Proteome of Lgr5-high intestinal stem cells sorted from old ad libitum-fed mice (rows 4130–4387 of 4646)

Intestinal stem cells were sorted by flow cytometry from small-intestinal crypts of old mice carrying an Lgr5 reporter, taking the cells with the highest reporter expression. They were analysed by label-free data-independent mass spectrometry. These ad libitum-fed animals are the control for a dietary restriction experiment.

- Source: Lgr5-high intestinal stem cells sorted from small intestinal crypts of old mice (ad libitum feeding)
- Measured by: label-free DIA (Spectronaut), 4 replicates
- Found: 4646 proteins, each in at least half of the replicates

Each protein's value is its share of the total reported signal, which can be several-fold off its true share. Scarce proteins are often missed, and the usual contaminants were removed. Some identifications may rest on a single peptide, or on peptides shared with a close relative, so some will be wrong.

Symbol,Description,Abundance (ppm),Detected in
Fkbp15,FK506-binding protein 15,11,4/4
Nubp2,Cytosolic Fe-S cluster assembly factor NUBP2,11,4/4
Akr1b8,Aldose reductase-related protein 2,11,4/4
Slc12a9,Solute carrier family 12 member 9,11,4/4
Ank3,Ankyrin-3,11,4/4
Armt1,Damage-control phosphatase ARMT1,11,4/4
Plb1,"Phospholipase B1, membrane-associated",11,4/4
Commd4,COMM domain-containing protein 4,11,4/4
Slc7a6os,Probable RNA polymerase II nuclear localization protein SLC7A6OS,11,4/4
Rufy3,Protein RUFY3,11,4/4
FRRS1,Ferric-chelate reductase 1,11,4/4
Aifm2,Ferroptosis suppressor protein 1,11,4/4
Nabp2,SOSS complex subunit B1,11,4/4
Fhod1,FH1/FH2 domain-containing protein 1,11,4/4
Med14,Mediator of RNA polymerase II transcription subunit 14,11,3/4
Alox5,Polyunsaturated fatty acid 5-lipoxygenase,11,4/4
Acot9,"Acyl-coenzyme A thioesterase 9, mitochondrial",11,4/4
Cttnbp2nl,CTTNBP2 N-terminal-like protein,11,4/4
Mgat3,"Beta-1,4-mannosyl-glycoprotein 4-beta-N-acetylglucosaminyltransferase",11,4/4
Rptor,Regulatory-associated protein of mTOR,11,4/4
Pelo,Protein pelota homolog,11,4/4
Eef2k,Eukaryotic elongation factor 2 kinase,11,4/4
Irgq,Immunity-related GTPase family Q protein,11,4/4
Xrn1,5'-3' exoribonuclease 1,11,4/4
Acp2,Lysosomal acid phosphatase,11,4/4
Bcar1,Breast cancer anti-estrogen resistance protein 1,11,4/4
Sms,Spermine synthase,11,4/4
Pnpla6,Patatin-like phospholipase domain-containing protein 6,11,4/4
Atxn3,Ataxin-3,11,4/4
Bcap29,B-cell receptor-associated protein 29,11,4/4
Bcl7b/Bcl7a,B-cell CLL/lymphoma 7 protein family member B,11,4/4
Rnf31,E3 ubiquitin-protein ligase RNF31,11,4/4
Zfp36l2,mRNA decay activator protein ZFP36L2,11,4/4
Edem3,ER degradation-enhancing alpha-mannosidase-like protein 3,11,4/4
Rab43,Ras-related protein Rab-43,11,4/4
Frmd8,FERM domain-containing protein 8,10,4/4
Acp3,Prostatic acid phosphatase,10,4/4
Lgals3,Galectin-3,10,4/4
Akap7,A-kinase anchor protein 7 isoform alpha,10,4/4
Nub1,NEDD8 ultimate buster 1,10,4/4
Rnase1,Ribonuclease pancreatic,10,4/4
Bod1l,Biorientation of chromosomes in cell division protein 1-like 1,10,4/4
Rtf2,Replication termination factor 2,10,4/4
Bola3,BolA-like protein 3,10,4/4
Wipf2,WAS/WASL-interacting protein family member 2,10,3/4
Ppt2,Lysosomal thioesterase PPT2,10,4/4
Klc1,Kinesin light chain 1,10,4/4
Nudt4,Diphosphoinositol polyphosphate phosphohydrolase 2,10,4/4
Rbm38,RNA-binding protein 38,10,4/4
Agap3,"Arf-GAP with GTPase, ANK repeat and PH domain-containing protein 3",10,4/4
Atm,Serine-protein kinase ATM,10,4/4
Ltv1,Protein LTV1 homolog,10,4/4
Heatr5b,HEAT repeat-containing protein 5B,10,4/4
Upp1,Uridine phosphorylase 1,10,4/4
Tbk1,Serine/threonine-protein kinase TBK1,10,4/4
Ifih1,Interferon-induced helicase C domain-containing protein 1,10,4/4
Triobp,TRIO and F-actin-binding protein,10,4/4
Ptprf,Receptor-type tyrosine-protein phosphatase F,10,4/4
Sh3glb2,Endophilin-B2,10,4/4
Pclo,Protein piccolo,10,4/4
Elf1,ETS-related transcription factor Elf-1,10,4/4
Anapc2,Anaphase-promoting complex subunit 2,10,4/4
Bin3,Bridging integrator 3,10,4/4
Kif13a,Kinesin-like protein KIF13A,10,4/4
Lmtk2,Serine/threonine-protein kinase LMTK2,10,4/4
Psme4,Proteasome activator complex subunit 4,10,4/4
Casz1,Zinc finger protein castor homolog 1,10,4/4
Ehmt2,Histone-lysine N-methyltransferase EHMT2,10,4/4
Pdzk1,Na(+)/H(+) exchange regulatory cofactor NHE-RF3,9.9,3/4
Tfb1m,"Dimethyladenosine transferase 1, mitochondrial",9.9,4/4
Sqle,Squalene monooxygenase,9.9,4/4
Mgat4a,"Alpha-1,3-mannosyl-glycoprotein 4-beta-N-acetylglucosaminyltransferase A",9.9,4/4
Styk1,Tyrosine-protein kinase STYK1,9.9,4/4
Cog3,Conserved oligomeric Golgi complex subunit 3,9.9,4/4
Shc1,SHC-transforming protein 1,9.9,4/4
Klhdc4,Kelch domain-containing protein 4,9.9,4/4
Ormdl3,ORM1-like protein 3,9.9,4/4
Eif1ad,Probable RNA-binding protein EIF1AD,9.8,4/4
Clec2d,C-type lectin domain family 2 member D,9.8,4/4
Sap130,Histone deacetylase complex subunit SAP130,9.8,4/4
Pxn,Paxillin,9.8,4/4
Unc119b,Protein unc-119 homolog B,9.8,4/4
Cdc34,Ubiquitin-conjugating enzyme E2 R1,9.7,3/4
Dnajc5,DnaJ homolog subfamily C member 5,9.7,4/4
Mlycd,"Malonyl-CoA decarboxylase, mitochondrial",9.7,4/4
Kpna4,Importin subunit alpha-3,9.7,4/4
Hpgd,15-hydroxyprostaglandin dehydrogenase [NAD(+)],9.7,4/4
Ehmt1,Histone-lysine N-methyltransferase EHMT1,9.6,4/4
Aldh1l2,Mitochondrial 10-formyltetrahydrofolate dehydrogenase,9.6,4/4
Mtmr12,Myotubularin-related protein 12,9.6,4/4
Aqp4,Aquaporin-4,9.6,4/4
Timm10b,Mitochondrial import inner membrane translocase subunit Tim10 B,9.6,4/4
Itch,E3 ubiquitin-protein ligase Itchy,9.6,4/4
Cds2,Phosphatidate cytidylyltransferase 2,9.6,4/4
Trim32,E3 ubiquitin-protein ligase TRIM32,9.6,4/4
Golga4,Golgin subfamily A member 4,9.6,4/4
Pex13,Peroxisomal membrane protein PEX13,9.5,4/4
Man1b1,"Endoplasmic reticulum mannosyl-oligosaccharide 1,2-alpha-mannosidase",9.5,4/4
Oasl1,2'-5'-oligoadenylate synthase-like protein 1,9.5,4/4
P01648,Ig kappa chain V-V region HP 91A3,9.5,4/4
Ifit1,Antiviral innate immune response effector IFIT1,9.5,4/4
Tubb3,Tubulin beta-3 chain,9.5,4/4
Bsdc1,BSD domain-containing protein 1,9.5,4/4
Cog8,Conserved oligomeric Golgi complex subunit 8,9.5,4/4
Man1a2,"Mannosyl-oligosaccharide 1,2-alpha-mannosidase IB",9.5,4/4
Atf7ip,Activating transcription factor 7-interacting protein 1,9.5,4/4
Ccdc90b,"Coiled-coil domain-containing protein 90B, mitochondrial",9.5,4/4
Sult2b1,Sulfotransferase 2B1,9.5,4/4
Ppil2,RING-type E3 ubiquitin-protein ligase PPIL2,9.4,4/4
Mettl8,"tRNA N(3)-cytidine methyltransferase METTL8, mitochondrial",9.4,4/4
Nsmce3,Non-structural maintenance of chromosomes element 3 homolog,9.4,4/4
Cetn2,Centrin-2,9.4,4/4
Trim24,Transcription intermediary factor 1-alpha,9.4,4/4
Tmc4,Voltage-gated chloride channel TMC4,9.3,4/4
Lmbrd1,Lysosomal cobalamin transport escort protein LMBD1,9.3,4/4
Agpat2,1-acyl-sn-glycerol-3-phosphate acyltransferase beta,9.3,4/4
Ascc2,Activating signal cointegrator 1 complex subunit 2,9.3,4/4
Herpud1,Homocysteine-responsive endoplasmic reticulum-resident ubiquitin-like domain member 1 protein,9.3,4/4
Pex11g,Peroxisomal membrane protein 11C,9.2,4/4
Gpat3,Glycerol-3-phosphate acyltransferase 3,9.2,4/4
Tex10,Testis-expressed protein 10,9.2,4/4
Tmem176b,Transmembrane protein 176B,9.2,4/4
Rabep2,Rab GTPase-binding effector protein 2,9.1,4/4
Polr1b,DNA-directed RNA polymerase I subunit RPA2,9.1,4/4
Usp8,Ubiquitin carboxyl-terminal hydrolase 8,9.1,4/4
Tut7,Terminal uridylyltransferase 7,9.1,4/4
Ablim1,Actin-binding LIM protein 1,9,3/4
Papss2,Bifunctional 3'-phosphoadenosine 5'-phosphosulfate synthase 2,9,4/4
Ccnl2,Cyclin-L2,9,4/4
Smpdl3b,Acid sphingomyelinase-like phosphodiesterase 3b,9,4/4
Pik3r4,Phosphoinositide 3-kinase regulatory subunit 4,9,4/4
Stn1,CST complex subunit STN1,9,4/4
Stard4,StAR-related lipid transfer protein 4,8.9,4/4
Cip2a,Protein CIP2A,8.9,4/4
Fastkd5,"FAST kinase domain-containing protein 5, mitochondrial",8.9,4/4
Nhsl3,NHS-like protein 3,8.9,4/4
Tspan7,Tetraspanin-7,8.9,3/4
Akt2,RAC-beta serine/threonine-protein kinase,8.9,4/4
Derl2,Derlin-2,8.9,4/4
Oxr1,Oxidation resistance protein 1,8.9,4/4
P01843,Ig lambda-1 chain C region,8.8,4/4
Ass1,Argininosuccinate synthase,8.8,4/4
Cry1,Cryptochrome-1,8.8,3/4
Slc38a2,Sodium-coupled neutral amino acid symporter 2,8.8,4/4
Meak7,MTOR-associated protein MEAK7,8.8,4/4
Lrrc1,Leucine-rich repeat-containing protein 1,8.8,4/4
Baz1a,Bromodomain adjacent to zinc finger domain protein 1A,8.7,4/4
Stx16,Syntaxin-16,8.7,4/4
Polr1e,DNA-directed RNA polymerase I subunit RPA49,8.7,4/4
Trappc11,Trafficking protein particle complex subunit 11,8.7,4/4
Fndc3a,Fibronectin type-III domain-containing protein 3A,8.7,4/4
Stk25,Serine/threonine-protein kinase 25,8.7,4/4
Guca2a,Guanylin,8.6,3/4
Itm2b,Integral membrane protein 2B,8.6,4/4
Washc4,WASH complex subunit 4,8.6,4/4
Nsun5,28S rRNA (cytosine-C(5))-methyltransferase,8.6,4/4
Slc5a1,Sodium/glucose cotransporter 1,8.6,4/4
Wnk2,Serine/threonine-protein kinase WNK2,8.6,4/4
Vps35l,VPS35 endosomal protein-sorting factor-like,8.6,4/4
Magi3,"Membrane-associated guanylate kinase, WW and PDZ domain-containing protein 3",8.6,4/4
Nipbl,Nipped-B-like protein,8.5,4/4
Bckdhb,"2-oxoisovalerate dehydrogenase subunit beta, mitochondrial",8.5,4/4
Wwp2,NEDD4-like E3 ubiquitin-protein ligase WWP2,8.5,4/4
Gpr107,Protein GPR107,8.5,4/4
Gtf2h1,General transcription factor IIH subunit 1,8.4,4/4
Ints12,Integrator complex subunit 12,8.4,4/4
Hdac4,Histone deacetylase 4,8.4,4/4
Ttc39a,Tetratricopeptide repeat protein 39A,8.4,3/4
Arfgef3,Brefeldin A-inhibited guanine nucleotide-exchange protein 3,8.4,4/4
Tprg1l,Tumor protein p63-regulated gene 1-like protein,8.4,4/4
Mapkap1,Target of rapamycin complex 2 subunit MAPKAP1,8.3,4/4
Dnaaf19,Dynein axonemal assembly factor 19,8.3,3/4
Virma,Protein virilizer homolog,8.3,4/4
Kdm3b,Lysine-specific demethylase 3B,8.3,4/4
Itpr2,"Inositol 1,4,5-trisphosphate-gated calcium channel ITPR2",8.3,4/4
Tom1l2,TOM1-like protein 2,8.3,4/4
Tm6sf2,Transmembrane 6 superfamily member 2,8.3,4/4
Afg3l1,Mitochondrial inner membrane m-AAA protease component AFG3L1,8.3,4/4
Ube3c,Ubiquitin-protein ligase E3C,8.3,4/4
Fam234b,Protein FAM234B,8.2,4/4
Naip2,Baculoviral IAP repeat-containing protein 1b,8.2,4/4
Cebpz,CCAAT/enhancer-binding protein zeta,8.2,4/4
Golga1,Golgin subfamily A member 1,8.2,4/4
Nol10,Nucleolar protein 10,8.2,4/4
Pde2a,"cGMP-dependent 3',5'-cyclic phosphodiesterase",8.2,3/4
Pcsk1,Neuroendocrine convertase 1,8.2,4/4
Snx18,Sorting nexin-18,8.2,4/4
Tpd52l1,Tumor protein D53,8.1,4/4
St3gal6,"Type 2 lactosamine alpha-2,3-sialyltransferase",8.1,4/4
Basp1,Brain acid soluble protein 1,8.1,4/4
Ireb2,Iron-responsive element-binding protein 2,8.1,4/4
Il18,Interleukin-18,8.1,4/4
Rnf7,RING-box protein 2,8.1,4/4
Retreg2,Reticulophagy regulator 2,8,4/4
Rap2c,Ras-related protein Rap-2c,8,4/4
Tmed1,Transmembrane emp24 domain-containing protein 1,8,4/4
Lactb,"Serine beta-lactamase-like protein LACTB, mitochondrial",8,4/4
Pank3,Pantothenate kinase 3,8,4/4
Fn3krp,Ketosamine-3-kinase,8,4/4
Sec16b,Protein transport protein Sec16B,8,4/4
Fam114a1,Protein Noxp20,7.9,4/4
Nusap1,Nucleolar and spindle-associated protein 1,7.9,4/4
Hsd17b7,3-keto-steroid reductase/17-beta-hydroxysteroid dehydrogenase 7,7.9,4/4
Trmt1,tRNA (guanine(26)-N(2))-dimethyltransferase,7.9,4/4
Trim16,Tripartite motif-containing protein 16,7.9,4/4
Slc25a45,Solute carrier family 25 member 45,7.9,4/4
Osbpl2,Oxysterol-binding protein-related protein 2,7.9,4/4
Cobl,Protein cordon-bleu,7.9,4/4
Stam2,Signal transducing adapter molecule 2,7.9,4/4
Tex30,Testis-expressed protein 30,7.8,3/4
Brat1,Integrator complex assembly factor BRAT1,7.8,4/4
Sdhaf4,"Succinate dehydrogenase assembly factor 4, mitochondrial",7.8,4/4
Akr1c18,Aldo-keto reductase family 1 member C18,7.8,4/4
Gemin6,Gem-associated protein 6,7.8,4/4
Crls1,Cardiolipin synthase (CMP-forming),7.8,3/4
Sel1l3,Protein sel-1 homolog 3,7.8,4/4
Tyw1,S-adenosyl-L-methionine-dependent tRNA 4-demethylwyosine synthase TYW1,7.7,4/4
Hmmr,Hyaluronan mediated motility receptor,7.7,4/4
Sun1,SUN domain-containing protein 1,7.7,4/4
Ogfod1,Prolyl 3-hydroxylase OGFOD1,7.7,4/4
Gse1,Genetic suppressor element 1,7.7,4/4
Ly75,Lymphocyte antigen 75,7.7,2/4
Mtm1,Myotubularin,7.7,4/4
Topbp1,DNA topoisomerase 2-binding protein 1,7.7,4/4
Tgoln1,Trans-Golgi network integral membrane protein 1,7.7,4/4
Serpinb5,Serpin B5,7.7,4/4
Pi4k2a,Phosphatidylinositol 4-kinase type 2-alpha,7.6,2/4
Snx15,Sorting nexin-15,7.6,4/4
Msmo1,Methylsterol monooxygenase 1,7.6,4/4
Sgsm3,Small G protein signaling modulator 3,7.6,4/4
Selenos,Selenoprotein S,7.6,4/4
Muc4,Mucin-4,7.6,4/4
Mier1,Mesoderm induction early response protein 1,7.6,4/4
Arhgef10l,Rho guanine nucleotide exchange factor 10-like protein,7.5,4/4
Sgf29,SAGA-associated factor 29,7.5,4/4
Dnmt3a,DNA (cytosine-5)-methyltransferase 3A,7.5,4/4
Hmg20a,High mobility group protein 20A,7.5,4/4
Trmt1l,tRNA (guanine(27)-N(2))-dimethyltransferase,7.5,4/4
Mkln1,Muskelin,7.5,4/4
Tprn,Taperin,7.5,4/4
Bin1,Myc box-dependent-interacting protein 1,7.5,4/4
Vps13c,Intermembrane lipid transfer protein VPS13C,7.4,4/4
Tmem120a,Transmembrane protein 120A,7.4,4/4
Polr2d,DNA-directed RNA polymerase II subunit RPB4,7.4,4/4
P01636,Ig kappa chain V-V region MOPC 149,7.4,4/4
Vti1a,Vesicle transport through interaction with t-SNAREs homolog 1A,7.4,4/4
Esf1,ESF1 homolog,7.3,4/4
Kif2c,Kinesin-like protein KIF2C,7.3,4/4
Fiz1,Flt3-interacting zinc finger protein 1,7.3,4/4
Trappc6b,Trafficking protein particle complex subunit 6B,7.3,4/4
Med24,Mediator of RNA polymerase II transcription subunit 24,7.3,4/4
Nbea,Neurobeachin,7.3,4/4
Slc38a10,Solute carrier family 38 member 10,7.2,4/4
Dym,Dymeclin,7.2,4/4
Steep1,STING ER exit protein,7.2,4/4
Tacc2,Transforming acidic coiled-coil-containing protein 2,7.2,2/4
Washc2,WASH complex subunit 2,7.2,4/4
Rab3gap1,Rab3 GTPase-activating protein catalytic subunit,7.2,4/4